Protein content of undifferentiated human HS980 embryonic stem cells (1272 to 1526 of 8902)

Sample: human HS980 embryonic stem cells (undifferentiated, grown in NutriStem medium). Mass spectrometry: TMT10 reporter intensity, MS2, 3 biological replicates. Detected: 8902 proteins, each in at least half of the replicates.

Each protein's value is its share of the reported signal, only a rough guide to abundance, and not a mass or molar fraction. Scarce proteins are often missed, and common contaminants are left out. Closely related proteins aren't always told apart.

  PSMA2: 210 ppm
  DDX6: 210 ppm
  VPS13C: 210 ppm
  DNAJC13: 210 ppm
  ASS1: 210 ppm
  NUP188: 210 ppm
  GALNT2: 210 ppm
  STT3B: 210 ppm
  MAGI1: 210 ppm
  TBC1D15: 210 ppm
  ANKFY1: 210 ppm
  EIF1AX: 210 ppm
  PTPN12: 200 ppm
  P3H1: 200 ppm
  CECR2: 200 ppm
  VBP1: 200 ppm
  WAPL: 200 ppm
  ACO1: 200 ppm
  SRSF6: 200 ppm
  PTK2: 200 ppm
  SPECC1L: 200 ppm
  SGPL1: 200 ppm
  TTK: 200 ppm
  DPPA4: 200 ppm
  PPP6R3: 200 ppm
  XPNPEP1: 200 ppm
  TIAL1: 200 ppm
  RO60: 200 ppm
  GALNT7: 200 ppm
  HEXB: 200 ppm
  RTRAF: 200 ppm
  RBM26: 200 ppm
  USP28: 200 ppm
  RPL19: 200 ppm
  PAK1IP1: 200 ppm
  CPT2: 200 ppm
  MPHOSPH10: 200 ppm
  ZNF281: 200 ppm
  SEC13: 200 ppm
  CPSF3: 200 ppm
  UBE3A: 200 ppm
  TRIM33: 200 ppm
  DSC2: 200 ppm
  SAMHD1: 200 ppm
  GIT1: 200 ppm
  PRPF31: 200 ppm
  TLE3: 200 ppm
  VRTN: 200 ppm
  GSS: 200 ppm
  JPT2: 200 ppm
  MTAP: 200 ppm
  NUDCD1: 200 ppm
  POLDIP2: 200 ppm
  SEMA6A: 200 ppm
  ARHGEF7: 200 ppm
  DSTN: 200 ppm
  PPFIBP1: 200 ppm
  BUB1: 200 ppm
  PEPD: 200 ppm
  LAS1L: 200 ppm
  DNAJC8: 200 ppm
  ANXA7: 200 ppm
  EIF3F: 200 ppm
  CBR1: 200 ppm
  SF1: 200 ppm
  MPDZ: 200 ppm
  PSMD8: 200 ppm
  RFC4: 200 ppm
  VAPA: 200 ppm
  ANKHD1: 200 ppm
  DNAJB1: 200 ppm
  HSPE1: 200 ppm
  NPLOC4: 200 ppm
  NKRF: 200 ppm
  WDR12: 200 ppm
  EFL1: 200 ppm
  MMUT: 200 ppm
  EPS15L1: 200 ppm
  OXCT1: 200 ppm
  PMM2: 190 ppm
  CPSF2: 190 ppm
  ARID2: 190 ppm
  GPS1: 190 ppm
  PDLIM7: 190 ppm
  AQR: 190 ppm
  SHROOM2: 190 ppm
  PSMD4: 190 ppm
  SBNO1: 190 ppm
  HARS1: 190 ppm
  CORO1B: 190 ppm
  WIZ: 190 ppm
  RBM27: 190 ppm
  ATP2C1: 190 ppm
  DCTN2: 190 ppm
  TXNDC5: 190 ppm
  MAGED1: 190 ppm
  THYN1: 190 ppm
  YTHDF3: 190 ppm
  UHRF1: 190 ppm
  PITRM1: 190 ppm
  GATAD2A: 190 ppm
  ALDH4A1: 190 ppm
  MGA: 190 ppm
  WASHC5: 190 ppm
  MON2: 190 ppm
  THOC5: 190 ppm
  PSMB7: 190 ppm
  EXOC2: 190 ppm
  LUC7L2: 190 ppm
  PPP1CB: 190 ppm
  PPFIA1: 190 ppm
  RCN2: 190 ppm
  NCAPH: 190 ppm
  HP1BP3: 190 ppm
  RPL35: 190 ppm
  ARMCX4: 190 ppm
  CMAS: 190 ppm
  TUBA1C: 190 ppm
  FHL1: 190 ppm
  ACTR1A: 190 ppm
  PPM1B: 190 ppm
  MORF4L1: 190 ppm
  WNK1: 190 ppm
  EPHX1: 190 ppm
  ERH: 190 ppm
  MVD: 190 ppm
  KIF20B: 190 ppm
  PTPRF: 190 ppm
  BCAT1: 190 ppm
  SCAF11: 190 ppm
  TTC27: 190 ppm
  MTHFD2: 190 ppm
  MAP2K1: 190 ppm
  KIF20A: 190 ppm
  GPKOW: 190 ppm
  AFM: 190 ppm
  SETD3: 190 ppm
  ZMYM4: 190 ppm
  MARK2: 190 ppm
  STXBP3: 190 ppm
  ADRM1: 190 ppm
  FARSA: 190 ppm
  IVD: 190 ppm
  GOLM1: 190 ppm
  HNRNPH3: 190 ppm
  CYP2S1: 190 ppm
  PAK1: 190 ppm
  MTR: 190 ppm
  GLMN: 190 ppm
  DHX57: 190 ppm
  SNX12: 190 ppm
  DFFA: 190 ppm
  GNB1: 190 ppm
  ELP1: 190 ppm
  CPSF6: 190 ppm
  PWP1: 190 ppm
  TXLNA: 190 ppm
  EPS15: 190 ppm
  WDR33: 190 ppm
  SNRPA1: 190 ppm
  P4HA1: 190 ppm
  THUMPD3: 190 ppm
  NEMF: 190 ppm
  GDI1: 190 ppm
  TSFM: 190 ppm
  WDR43: 190 ppm
  TM9SF3: 190 ppm
  UPF3B: 190 ppm
  DAG1: 190 ppm
  CDK12: 190 ppm
  POLDIP3: 190 ppm
  SEC16A: 190 ppm
  ESF1: 190 ppm
  QRICH1: 180 ppm
  EHD4: 180 ppm
  NMT1: 180 ppm
  ADD2: 180 ppm
  GOLGA5: 180 ppm
  REPS1: 180 ppm
  PPP6C: 180 ppm
  PPP4R3A: 180 ppm
  PCDH1: 180 ppm
  LTV1: 180 ppm
  PSMD10: 180 ppm
  DNAAF5: 180 ppm
  MYO5A: 180 ppm
  CAST: 180 ppm
  DDX50: 180 ppm
  CSTF2T: 180 ppm
  HMGCR: 180 ppm
  EIF4H: 180 ppm
  EXOC5: 180 ppm
  SF3A2: 180 ppm
  CTDP1: 180 ppm
  RPL31: 180 ppm
  MBD3: 180 ppm
  TBRG4: 180 ppm
  CNP: 180 ppm
  ASH2L: 180 ppm
  CYRIB: 180 ppm
  ETFB: 180 ppm
  EIF3J: 180 ppm
  SLC25A6: 180 ppm
  RBM12: 180 ppm
  AACS: 180 ppm
  PAIP1: 180 ppm
  RRP15: 180 ppm
  PLXNA1: 180 ppm
  RPL27: 180 ppm
  MTOR: 180 ppm
  RPN2: 180 ppm
  LARP4: 180 ppm
  POLR3A: 180 ppm
  INPP5F: 180 ppm
  CTNNBL1: 180 ppm
  EIF2AK2: 180 ppm
  SNX1: 180 ppm
  CTBP2: 180 ppm
  SLC2A3/SLC2A14: 180 ppm
  EPCAM: 180 ppm
  SOD1: 180 ppm
  NOL10: 180 ppm
  RBBP4: 180 ppm
  GAP43: 180 ppm
  RPS17: 180 ppm
  PCMT1: 180 ppm
  ANKLE2: 180 ppm
  ERP44: 180 ppm
  HIBCH: 180 ppm
  RTF1: 180 ppm
  TFG: 180 ppm
  DBNL: 180 ppm
  CTSC: 180 ppm
  ALDH6A1: 180 ppm
  HSD17B12: 180 ppm
  TSR1: 180 ppm
  ALDH1A1: 180 ppm
  STT3A: 180 ppm
  HNRNPH2: 180 ppm
  ACADVL: 180 ppm
  INTS1: 180 ppm
  STAU2: 180 ppm
  F11R: 180 ppm
  HERC2: 180 ppm
  COTL1: 180 ppm
  ATXN10: 180 ppm
  RAB14: 180 ppm
  DNAJB11: 180 ppm
  PDK3: 180 ppm
  ITPR3: 180 ppm
  YY1: 180 ppm
  ELP2: 180 ppm
  UTP18: 180 ppm
  NAPA: 180 ppm
  TBL1XR1: 180 ppm